Title: Protein composition of postsynaptic density lattice preparations from rat forebrain

The postsynaptic density (PSD) is a protein-dense specialisation beneath the membrane of excitatory synapses, and the PSD lattice is proposed to be its core meshwork. Synaptic plasma membranes from rat forebrain were treated with the mild detergent octyl glucoside, and the detergent-insoluble lattice was recovered from the bottom of a sucrose density gradient. Preparations made at different detergent strengths, giving lattices that retain more or fewer associated proteins, were analysed together here.

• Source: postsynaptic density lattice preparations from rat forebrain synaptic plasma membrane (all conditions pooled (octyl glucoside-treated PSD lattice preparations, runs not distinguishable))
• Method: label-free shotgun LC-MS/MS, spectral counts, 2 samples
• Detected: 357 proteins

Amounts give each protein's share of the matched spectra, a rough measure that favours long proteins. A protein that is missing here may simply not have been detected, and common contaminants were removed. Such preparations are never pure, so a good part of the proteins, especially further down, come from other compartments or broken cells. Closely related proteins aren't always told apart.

Sptbn1 [A6JQC5] from Rattus norvegicus: 6.3%; Sptan1 [P16086] from Rattus norvegicus: 4.2%; Bsn [O88778] from Rattus norvegicus: 3.4%; Camk2b [P28652] from Mus musculus: 3.2%; Camk2a [P11798] from Mus musculus: 2.8%; Actb [P60710] from Mus musculus: 2.7%; Tubb4b [P68372] from Mus musculus: 2.3%; Pclo [Q9JKS6] from Rattus norvegicus: 1.8%; Tuba1b [P05213] from Mus musculus: 1.6%; Slc25a4 [Q05962] from Rattus norvegicus: 1.5%.
Ank2 [F1M5N3] from Rattus norvegicus: 1.5%; Erc2 [Q8K3M6] from Rattus norvegicus: 1.4%; Atp1a3 [Q6PIC6] from Mus musculus: 1.3%; Dlat [P08461] from Rattus norvegicus: 1.2%; Srcin1 [Q9QXY2] from Rattus norvegicus: 1.2%; Actn1 [Q9Z1P2] from Rattus norvegicus: 1.2%, detected in 1 of 2; Atp5f1a [P15999] from Rattus norvegicus: 1.1%; Syn1 [P09951] from Rattus norvegicus: 1.1%; Plec [P30427] from Rattus norvegicus: 1.1%; Pdha1 [P35486] from Mus musculus: 1%.
Myh10 [Q61879] from Mus musculus: 1%; Map1b [P15205] from Rattus norvegicus: 1%; Hspa8 [P63017] from Mus musculus: 0.99%; Syngap1 [F6SEU4] from Mus musculus: 0.94%; Atp5f1b [P10719] from Rattus norvegicus: 0.89%; Nsf [Q9QUL6] from Rattus norvegicus: 0.81%; Dpysl2 [O08553] from Mus musculus: 0.78%; Gapdh [P04797] from Rattus norvegicus: 0.73%; Map1a [P34926] from Rattus norvegicus: 0.7%; Immt [Q3KR86] from Rattus norvegicus: 0.63%, detected in 1 of 2.
Dlg4 [P31016] from Rattus norvegicus: 0.63%; Slc25a11 [Q9CR62] from Mus musculus: 0.58%; Pdhb [P49432] from Rattus norvegicus: 0.58%; Slc25a3 [Q8VEM8] from Mus musculus: 0.55%; Glul [P09606] from Rattus norvegicus: 0.54%; Sptbn2 [Q9QWN8] from Rattus norvegicus: 0.52%; Mbp [P02688] from Rattus norvegicus: 0.52%; Slc1a2 [P31596] from Rattus norvegicus: 0.51%; Hk1 [P05708] from Rattus norvegicus: 0.5%; Aldoa [P05065] from Rattus norvegicus: 0.49%.
Slc25a5 [Q09073] from Rattus norvegicus: 0.49%; Baiap2 [Q6GMN2] from Rattus norvegicus: 0.44%, detected in 1 of 2; Mdh2 [P04636] from Rattus norvegicus: 0.44%; Actn2 [Q9JI91] from Mus musculus: 0.44%, detected in 1 of 2; Actn4 [P57780] from Mus musculus: 0.44%, detected in 1 of 2; Ogdh [Q5XI78] from Rattus norvegicus: 0.43%; Iqsec2 [A0A8I6GKX8] from Rattus norvegicus: 0.43%, detected in 1 of 2; Arpc2 [Q9CVB6] from Mus musculus: 0.42%, detected in 1 of 2; Septin7 [O55131] from Mus musculus: 0.42%; Myo5a [Q99104] from Mus musculus: 0.41%, detected in 1 of 2.
Tubb5 [P99024] from Mus musculus: 0.41%; Arpc4 [P59999] from Mus musculus: 0.4%; Dlg2 [Q63622] from Rattus norvegicus: 0.4%; Vdac1 [Q60932] from Rattus norvegicus: 0.39%; Camk2d [P15791] from Rattus norvegicus: 0.39%; Map2 [P15146] from Rattus norvegicus: 0.37%; Dbn1 [Q07266] from Rattus norvegicus: 0.37%; Shank3 [Q4ACU6] from Mus musculus: 0.37%, detected in 1 of 2; Tmod2 [P70566] from Rattus norvegicus: 0.36%, detected in 1 of 2; Acat1 [P17764] from Rattus norvegicus: 0.36%.
Rims1 [Q9JIR4] from Rattus norvegicus: 0.36%, detected in 1 of 2; Glud1 [P26443] from Mus musculus: 0.35%; Add1 [Q63028] from Rattus norvegicus: 0.35%, detected in 1 of 2; Grin1 [P35438] from Mus musculus: 0.34%, detected in 1 of 2; Rph3a [P47709] from Rattus norvegicus: 0.33%; Ywhag [P61982] from Mus musculus: 0.33%; Ctnna2 [Q61301] from Mus musculus: 0.32%; Slc25a12 [F1LX07] from Rattus norvegicus: 0.32%; Tubb2a [Q7TMM9] from Mus musculus: 0.32%; Dmxl2 [F1M3W5] from Rattus norvegicus: 0.31%.
Map6 [Q63560] from Rattus norvegicus: 0.3%; Ppp1r9a [O35867] from Rattus norvegicus: 0.3%; Rpl12 [P23358] from Rattus norvegicus: 0.3%; Syn2 [Q63537] from Rattus norvegicus: 0.3%; Ina [P23565] from Rattus norvegicus: 0.29%; Slc1a3 [P56564] from Mus musculus: 0.29%; Grin2b [Q01097] from Mus musculus: 0.29%, detected in 1 of 2; Slc25a22 [A0A0G2K5L2] from Rattus norvegicus: 0.28%; Cs [Q8VHF5] from Rattus norvegicus: 0.28%; Iqsec1 [Q8R0S2] from Mus musculus: 0.28%, detected in 1 of 2.
Dlg3 [P70175] from Mus musculus: 0.27%; Myo6 [A0A8I6ACM8] from Rattus norvegicus: 0.27%, detected in 1 of 2; Dlst [Q9D2G2] from Mus musculus: 0.27%; Tufm [Q8BFR5] from Mus musculus: 0.26%; Ctnnb1 [Q02248] from Mus musculus: 0.26%, detected in 1 of 2; Shank2 [Q9QX74] from Rattus norvegicus: 0.26%, detected in 1 of 2; Vdac2 [Q60930] from Mus musculus: 0.25%; Gnao1 [P59215] from Rattus norvegicus: 0.25%; Suclg1 [P13086] from Rattus norvegicus: 0.25%; Lrrc7 [P70587] from Rattus norvegicus: 0.24%, detected in 1 of 2.
Gja1 [P08050] from Rattus norvegicus: 0.24%, detected in 1 of 2; Atp5f1c [P35435] from Rattus norvegicus: 0.24%; Gm49601 [A0A338P6R8] from Mus musculus: 0.24%; Calm1 [P0DP26] from Mus musculus: 0.24%, detected in 1 of 2; Ppp1ca [P62137] from Mus musculus: 0.24%, detected in 1 of 2; Ndufa4 [Q62425] from Mus musculus: 0.24%; Erc1 [Q99MI1] from Mus musculus: 0.24%; Shank1 [Q9WV48] from Rattus norvegicus: 0.23%, detected in 1 of 2; Homer1 [Q9Z214] from Rattus norvegicus: 0.23%, detected in 1 of 2; Camk2g [P11730] from Rattus norvegicus: 0.23%.
Epb41l1 [Q9WTP0] from Rattus norvegicus: 0.23%; Rplp0 [P19945] from Rattus norvegicus: 0.23%, detected in 1 of 2; Phb2 [O35129] from Mus musculus: 0.22%; Atp1a2 [Q6PIE5] from Mus musculus: 0.22%; Cit [P49025] from Mus musculus: 0.22%; Ap2m1 [P84091] from Mus musculus: 0.21%, detected in 1 of 2; rCG_28869 [A6HVL1] from Rattus norvegicus: 0.21%; Got2 [P00507] from Rattus norvegicus: 0.21%; Cyld [Q80TQ2] from Mus musculus: 0.21%, detected in 1 of 2; Anks1b [Q8BIZ1] from Mus musculus: 0.21%.
Pgam5 [Q8BX10] from Mus musculus: 0.21%; Aco2 [Q99KI0] from Mus musculus: 0.21%; Arpc1a [Q9R0Q6] from Mus musculus: 0.21%; Coro1c [A6J220] from Rattus norvegicus: 0.21%; Ckmt1 [P30275] from Mus musculus: 0.21%; P56571 (ES1 protein homolog, mitochondrial) from Rattus norvegicus: 0.2%; Pc [Q05920] from Mus musculus: 0.2%; Ywhaz [P63101] from Mus musculus: 0.2%; Gipc1 [Q9Z254] from Rattus norvegicus: 0.2%, detected in 1 of 2; Rpl5 [P47962] from Mus musculus: 0.2%, detected in 1 of 2.
Dlgap3 [Q6PFD5] from Mus musculus: 0.19%, detected in 1 of 2; Sfxn3 [Q9JHY2] from Rattus norvegicus: 0.19%; Phb1 [P67778] from Mus musculus: 0.19%; Epb41l3 [A6KF70] from Rattus norvegicus: 0.19%; Traf3 [A0A0G2K7X2] from Rattus norvegicus: 0.19%; Gphn [Q8BUV3] from Mus musculus: 0.19%; Pkm [P11980] from Rattus norvegicus: 0.19%; Etl4 [A0A8I6GEH8] from Rattus norvegicus: 0.18%, detected in 1 of 2; Atp5po [Q06647] from Rattus norvegicus: 0.18%, detected in 1 of 2; Snph [B5DF41] from Rattus norvegicus: 0.18%, detected in 1 of 2.
Ppp1r9b [O35274] from Rattus norvegicus: 0.18%, detected in 1 of 2; Capza2 [P47754] from Mus musculus: 0.18%, detected in 1 of 2; Capzb [Q5XI32] from Rattus norvegicus: 0.18%, detected in 1 of 2; C1qbp [O35796] from Rattus norvegicus: 0.18%, detected in 1 of 2; Atp1a1 [Q8VDN2] from Mus musculus: 0.17%, detected in 1 of 2; Eef1a1 [P10126] from Mus musculus: 0.17%; Pdhx [Q7TQ85] from Rattus norvegicus: 0.17%; Chchd3 [A0A8I6AD55] from Rattus norvegicus: 0.17%; Stxbp1 [O08599] from Mus musculus: 0.17%; Tpm3 [Q63610] from Rattus norvegicus: 0.17%, detected in 1 of 2.
Add3 [Q62847] from Rattus norvegicus: 0.17%, detected in 1 of 2; Auh [Q9JLZ3] from Mus musculus: 0.16%, detected in 1 of 2; Dync1h1 [P38650] from Rattus norvegicus: 0.16%, detected in 1 of 2; Samm50 [Q6AXV4] from Rattus norvegicus: 0.16%, detected in 1 of 2; Hspa9 [P48721] from Rattus norvegicus: 0.16%; Tjp1 [P39447] from Mus musculus: 0.16%; Dclk1 [Q9JLM8] from Mus musculus: 0.16%; Uqcrc2 [P32551] from Rattus norvegicus: 0.16%; Gfap [P47819] from Rattus norvegicus: 0.16%; Prkcg [P63318] from Mus musculus: 0.15%, detected in 1 of 2.
Cacna1a [P97445] from Mus musculus: 0.15%, detected in 1 of 2; Pkp4 [F1M2K6] from Rattus norvegicus: 0.15%, detected in 1 of 2; Tuba4a [P68368] from Mus musculus: 0.15%; Syt1 [P46096] from Mus musculus: 0.15%; Slc25a1 [P32089] from Rattus norvegicus: 0.15%; Ppfia2 [A0A8I6AM56] from Rattus norvegicus: 0.14%, detected in 1 of 2; Atp2b1 [G5E829] from Mus musculus: 0.14%, detected in 1 of 2; Unc13a [Q62768] from Rattus norvegicus: 0.14%, detected in 1 of 2; Atp1b1 [P14094] from Mus musculus: 0.14%; Septin11 [Q8C1B7] from Mus musculus: 0.14%.
Pacs1 [O88588] from Rattus norvegicus: 0.14%, detected in 1 of 2; Rpl11 [Q9CXW4] from Mus musculus: 0.14%, detected in 1 of 2; Pura [P42669] from Mus musculus: 0.14%, detected in 1 of 2; Immt [Q8CAQ8] from Mus musculus: 0.13%, detected in 1 of 2; Fbxo41 [A0A0G2K9A9] from Rattus norvegicus: 0.13%; Crmp1 [P97427] from Mus musculus: 0.13%; Vdac3 [Q9R1Z0] from Rattus norvegicus: 0.13%; Atp5mf [P56135] from Mus musculus: 0.13%; Ajm1 [D3ZTF0] from Rattus norvegicus: 0.12%, detected in 1 of 2; Ctnnd2 [O35927] from Mus musculus: 0.12%, detected in 1 of 2.
Kif2a [P28740] from Mus musculus: 0.12%; Atp6v1b2 [P62814] from Mus musculus: 0.12%; Syncrip [Q7TMK9] from Mus musculus: 0.12%, detected in 1 of 2; Add2 [Q9QYB8] from Mus musculus: 0.12%, detected in 1 of 2; Pabpc1 [P29341] from Mus musculus: 0.12%, detected in 1 of 2; Rps7 [P62082] from Mus musculus: 0.12%, detected in 1 of 2; Sucla2 [Q9Z2I9] from Mus musculus: 0.12%; Chchd6 [D4A7N1] from Rattus norvegicus: 0.12%; Rab3a [P63011] from Mus musculus: 0.12%; Ap2b1 [Q9DBG3] from Mus musculus: 0.11%, detected in 1 of 2.
Nefl [P08551] from Mus musculus: 0.11%, detected in 1 of 2; Plec [Q9QXS1] from Mus musculus: 0.11%; Dnm1 [P39053] from Mus musculus: 0.11%; Rps19 [Q9CZX8] from Mus musculus: 0.11%, detected in 1 of 2; Gsn [Q68FP1] from Rattus norvegicus: 0.11%, detected in 1 of 2; Dmtn [Q9WV69] from Mus musculus: 0.11%, detected in 1 of 2; Ywhae [P62259] from Mus musculus: 0.11%, detected in 1 of 2; Sv2a [Q9JIS5] from Mus musculus: 0.1%, detected in 1 of 2; Mtco2 [P00405] from Mus musculus: 0.1%, detected in 1 of 2; Pfkm [P47857] from Mus musculus: 0.1%, detected in 1 of 2.
Tubb3 [Q9ERD7] from Mus musculus: 0.1%, detected in 1 of 2; Prdx2 [Q61171] from Mus musculus: 0.1%; Mpc1 [P63030] from Mus musculus: 0.097%; Dld [Q6P6R2] from Rattus norvegicus: 0.096%; Rps27a [P62983] from Mus musculus: 0.091%; Dynll1 [P63168] from Mus musculus: 0.09%, detected in 1 of 2; Vcp [Q01853] from Mus musculus: 0.09%, detected in 1 of 2; Cfl1 [P18760] from Mus musculus: 0.086%; Kgd4 [A0A8I6GIV1] from Rattus norvegicus: 0.086%; Rps5 [P97461] from Mus musculus: 0.086%.
Atp2a2 [O55143] from Mus musculus: 0.082%, detected in 1 of 2; Dlgap2 [P97837] from Rattus norvegicus: 0.082%, detected in 1 of 2; Slc6a11 [P31647] from Rattus norvegicus: 0.082%, detected in 1 of 2; Gabra1 [P62812] from Mus musculus: 0.082%, detected in 1 of 2; Csrp1 [P97315] from Mus musculus: 0.081%; Tuba1a [P68369] from Mus musculus: 0.081%; Atp5f1e [P56382] from Mus musculus: 0.081%; Coro2b [Q8BH44] from Mus musculus: 0.081%; Cacnb4 [Q8R0S4] from Mus musculus: 0.081%; Uqcrc1 [Q68FY0] from Rattus norvegicus: 0.076%.
Mtch2 [A0A8I6AK45] from Rattus norvegicus: 0.076%; Hspd1 [P63038] from Mus musculus: 0.076%; Agap2 [Q3UHD9] from Mus musculus: 0.076%; Ncl [P13383] from Rattus norvegicus: 0.075%, detected in 1 of 2; Syne1 [A0ABK0LEP2] from Rattus norvegicus: 0.075%, detected in 1 of 2; Rplp2 [P02401] from Rattus norvegicus: 0.075%, detected in 1 of 2; Cox4i1 [P10888] from Rattus norvegicus: 0.071%, detected in 1 of 2; Cox6c2 [P11951] from Rattus norvegicus: 0.071%, detected in 1 of 2; Syp [P07825] from Rattus norvegicus: 0.071%, detected in 1 of 2; Ap2a1 [P17426] from Mus musculus: 0.071%, detected in 1 of 2.
Clasp2 [Q99JD4] from Rattus norvegicus: 0.071%, detected in 1 of 2; Wdr7 [Q9ERH3] from Rattus norvegicus: 0.071%, detected in 1 of 2; Atad3a [Q3KRE0] from Rattus norvegicus: 0.071%, detected in 1 of 2; Dlgap1 [Q9D415] from Mus musculus: 0.071%, detected in 1 of 2; Mark2 [O08679] from Rattus norvegicus: 0.071%, detected in 1 of 2; Atp5pb [P19511] from Rattus norvegicus: 0.071%, detected in 1 of 2; Ndufs1 [Q66HF1] from Rattus norvegicus: 0.071%, detected in 1 of 2; Rapgef4 [Q9EQZ6] from Mus musculus: 0.071%; Synpo [Q9Z327] from Rattus norvegicus: 0.071%; Rps25 [P62852] from Mus musculus: 0.071%.
Atp6v1e1 [P50518] from Mus musculus: 0.071%; Ppp1cc [P63087] from Mus musculus: 0.071%; Myo18a [Q9JMH9] from Mus musculus: 0.071%; Psd3 [Q2PFD7] from Mus musculus: 0.071%; Tnik [A0A0G2K490] from Rattus norvegicus: 0.066%; Sorbs2 [O35413] from Rattus norvegicus: 0.061%, detected in 1 of 2; Atp5mk [Q9JJW3] from Rattus norvegicus: 0.061%, detected in 1 of 2; Git1 [Q68FF6] from Mus musculus: 0.061%, detected in 1 of 2; Idh3a [Q9D6R2] from Mus musculus: 0.061%, detected in 1 of 2; Prickle2 [A0ABK0LLG8] from Rattus norvegicus: 0.061%, detected in 1 of 2.
Tubb4a [Q9D6F9] from Mus musculus: 0.061%, detected in 1 of 2; Omg [Q63912] from Mus musculus: 0.061%, detected in 1 of 2; Rpl23 [P62830] from Mus musculus: 0.061%, detected in 1 of 2; Gria2 [P23819] from Mus musculus: 0.061%, detected in 1 of 2; Hadha [Q64428] from Rattus norvegicus: 0.061%, detected in 1 of 2; Rps11 [P62281] from Mus musculus: 0.061%, detected in 1 of 2; Opa1 [P58281] from Mus musculus: 0.061%, detected in 1 of 2; Uqcrq [Q7TQ16] from Rattus norvegicus: 0.061%; Ablim1 [A0A8I5Y6A1] from Rattus norvegicus: 0.061%; Map4 [Q5M7W5] from Rattus norvegicus: 0.061%.
Rps28 [P62858] from Mus musculus: 0.06%, detected in 1 of 2; Ybx1 [P62960] from Mus musculus: 0.06%, detected in 1 of 2; Afdn [Q9QZQ1] from Mus musculus: 0.06%, detected in 1 of 2; Sh3kbp1 [Q925Q9] from Rattus norvegicus: 0.06%, detected in 1 of 2; Dctn2 [Q6AYH5] from Rattus norvegicus: 0.06%, detected in 1 of 2; Arpc5l [Q9D898] from Mus musculus: 0.06%, detected in 1 of 2; Purb [O35295] from Rattus norvegicus: 0.06%, detected in 1 of 2; Epb41l2 [A0A0G2K162] from Rattus norvegicus: 0.06%, detected in 1 of 2; Tjp2 [A0ABK0LFN1] from Rattus norvegicus: 0.06%, detected in 1 of 2; Hapln1 [Q9QUP5] from Mus musculus: 0.056%.
Srcin1 [Q9QWI6] from Mus musculus: 0.056%; Rps16 [P14131] from Mus musculus: 0.056%; Map2 [P20357] from Mus musculus: 0.055%; Ywhah [P68510] from Mus musculus: 0.055%; Atp5if1 [Q03344] from Rattus norvegicus: 0.055%; Hbb [P02091] from Rattus norvegicus: 0.055%; Rps9 [Q6ZWN5] from Mus musculus: 0.055%; Eef2 [P58252] from Mus musculus: 0.055%; Ctnnd1 [A0ABK0LIE1] from Rattus norvegicus: 0.055%; Lgi1 [Q9JIA1] from Mus musculus: 0.051%, detected in 1 of 2.
Sbf1 [M0RAP5] from Rattus norvegicus: 0.051%, detected in 1 of 2; Ppp3ca [P63328] from Mus musculus: 0.051%, detected in 1 of 2; Kctd16 [Q5DTY9] from Mus musculus: 0.051%, detected in 1 of 2; Cyfip2 [Q5SQX6] from Mus musculus: 0.051%, detected in 1 of 2; Cnksr2 [Q80YA9] from Mus musculus: 0.051%, detected in 1 of 2; Idh3g [P70404] from Mus musculus: 0.051%, detected in 1 of 2; Plp1 [P60202] from Mus musculus: 0.051%, detected in 1 of 2; Septin8 [B0BNF1] from Rattus norvegicus: 0.051%, detected in 1 of 2; Nebl [Q9DC07] from Mus musculus: 0.051%, detected in 1 of 2; Gabbr2 [Q80T41] from Mus musculus: 0.051%, detected in 1 of 2.
Syngap1 [Q9QUH6] from Rattus norvegicus: 0.051%, detected in 1 of 2; Lrpprc [Q5SGE0] from Rattus norvegicus: 0.051%, detected in 1 of 2; Atp5mg [Q6PDU7] from Rattus norvegicus: 0.051%, detected in 1 of 2; Cnp [P13233] from Rattus norvegicus: 0.051%, detected in 1 of 2; Actr1b [Q8R5C5] from Mus musculus: 0.051%; Prdx5 [Q9R063] from Rattus norvegicus: 0.051%; Rps6 [P62754] from Mus musculus: 0.051%; Rpl8 [P62918] from Mus musculus: 0.051%; Cask [O70589] from Mus musculus: 0.045%, detected in 1 of 2; Ckb [P07335] from Rattus norvegicus: 0.045%, detected in 1 of 2.
Rpl26 [P61255] from Mus musculus: 0.045%, detected in 1 of 2; Myl6 [Q60605] from Mus musculus: 0.045%, detected in 1 of 2; Lin7b [O88951] from Mus musculus: 0.045%, detected in 1 of 2; Tfam [Q91ZW1] from Rattus norvegicus: 0.045%, detected in 1 of 2; Map1lc3a [Q91VR7] from Mus musculus: 0.045%, detected in 1 of 2; Csnk2a1 [Q60737] from Mus musculus: 0.045%, detected in 1 of 2; Myo5a [Q9QYF3] from Rattus norvegicus: 0.041%, detected in 1 of 2; Mpc2 [Q9D023] from Mus musculus: 0.041%, detected in 1 of 2; Rhoa [Q9QUI0] from Mus musculus: 0.041%, detected in 1 of 2; Synj1 [Q8CHC4] from Mus musculus: 0.041%, detected in 1 of 2.
Acaa2 [Q8BWT1] from Mus musculus: 0.041%, detected in 1 of 2; Idh3B [Q68FX0] from Rattus norvegicus: 0.041%, detected in 1 of 2; Rps2 [P25444] from Mus musculus: 0.041%, detected in 1 of 2; Rpl10l [P86048] from Mus musculus: 0.041%, detected in 1 of 2; Grin2a [P35436] from Mus musculus: 0.041%, detected in 1 of 2; Rps4x [P62702] from Mus musculus: 0.041%, detected in 1 of 2; Atp2b2 [Q9R0K7] from Mus musculus: 0.041%, detected in 1 of 2; Dlgap4 [B1AZP2] from Mus musculus: 0.041%, detected in 1 of 2; Tpi1 [P17751] from Mus musculus: 0.041%, detected in 1 of 2; Ppfia3 [P60469] from Mus musculus: 0.041%, detected in 1 of 2.
Abcd3 [P55096] from Mus musculus: 0.041%, detected in 1 of 2; Plppr4 [Q7TME0] from Mus musculus: 0.041%, detected in 1 of 2; Dctn1 [P28023] from Rattus norvegicus: 0.041%, detected in 1 of 2; Begain [O88881] from Rattus norvegicus: 0.041%, detected in 1 of 2; Hspa12a_predicted [A6JI71] from Rattus norvegicus: 0.041%, detected in 1 of 2; Nefm [P08553] from Mus musculus: 0.041%, detected in 1 of 2; Cdc42 [P60766] from Mus musculus: 0.041%, detected in 1 of 2; Rps8 [P62242] from Mus musculus: 0.041%, detected in 1 of 2; Ywhab [P35213] from Rattus norvegicus: 0.04%; Ogt [Q8CGY8] from Mus musculus: 0.04%.
Hba1 [P01946] from Rattus norvegicus: 0.04%; Prdx1 [P35700] from Mus musculus: 0.035%; Caskin1 [Q6P9K8] from Mus musculus: 0.035%; Myh9 [Q8VDD5] from Mus musculus: 0.035%; Kiaa1549 [D3Z9D0] from Rattus norvegicus: 0.035%; Septin6 [A0A8I6AA08] from Rattus norvegicus: 0.035%; Rps3 [P62908] from Mus musculus: 0.035%; Septin3 [Q9WU34] from Rattus norvegicus: 0.035%; Slc25a23 [M0R4V4] from Rattus norvegicus: 0.031%, detected in 1 of 2; Rims2 [Q9JIS1] from Rattus norvegicus: 0.031%, detected in 1 of 2.
Hadhb [Q99JY0] from Mus musculus: 0.031%, detected in 1 of 2; Cacna1b [O55017] from Mus musculus: 0.031%, detected in 1 of 2; Gpm6a [Q812E9] from Rattus norvegicus: 0.031%, detected in 1 of 2; Slc3a2 [Q794F9] from Rattus norvegicus: 0.031%, detected in 1 of 2; Rpl14 [Q63507] from Rattus norvegicus: 0.031%, detected in 1 of 2; Cend1 [Q5FVI4] from Rattus norvegicus: 0.031%, detected in 1 of 2; Nf1 [Q04690] from Mus musculus: 0.031%, detected in 1 of 2; Atp5me [P29419] from Rattus norvegicus: 0.031%, detected in 1 of 2; Rpl7a [P12970] from Mus musculus: 0.031%, detected in 1 of 2; Mapt [P10637] from Mus musculus: 0.031%, detected in 1 of 2.
Ldha [P04642] from Rattus norvegicus: 0.031%, detected in 1 of 2; Jup [Q02257] from Mus musculus: 0.031%, detected in 1 of 2; Kalrn [A2CG49] from Mus musculus: 0.031%, detected in 1 of 2; Slc12a5 [Q91V14] from Mus musculus: 0.031%, detected in 1 of 2; Stx1b [P61264] from Mus musculus: 0.031%, detected in 1 of 2; Rab10 [P61027] from Mus musculus: 0.031%, detected in 1 of 2; Slc25a12 [Q8BH59] from Mus musculus: 0.031%, detected in 1 of 2; Gria3 [Q9Z2W9] from Mus musculus: 0.031%, detected in 1 of 2; Arhgap32 [A0ABK0LN08] from Rattus norvegicus: 0.031%, detected in 1 of 2; Mcu [A6K3V1] from Rattus norvegicus: 0.031%, detected in 1 of 2.
Macf1 [D3ZHV2] from Rattus norvegicus: 0.031%, detected in 1 of 2; Shisa7 [D3ZPJ0] from Rattus norvegicus: 0.031%, detected in 1 of 2; Pi4ka [O08662] from Rattus norvegicus: 0.031%, detected in 1 of 2; Stx1a [O35526] from Mus musculus: 0.031%, detected in 1 of 2; Slc27a1 [P97849] from Rattus norvegicus: 0.031%, detected in 1 of 2; Kcnma1 [Q08460] from Mus musculus: 0.031%, detected in 1 of 2; Adam22 [Q9R1V6] from Mus musculus: 0.031%, detected in 1 of 2.

Spectrins, CaMKII subunits, actin and tubulins lead the list, alongside PSD-95 (Dlg4), SynGAP and other postsynaptic scaffolds. The presynaptic active-zone proteins bassoon, piccolo and ERC2 are also prominent, as are mitochondrial proteins such as the ADP/ATP translocase, ATP synthase and pyruvate dehydrogenase subunits, so the preparation is not purely postsynaptic. Myelin basic protein, glutamine synthetase and the glial glutamate transporter EAAT2 point to some carryover of myelin and astrocyte material.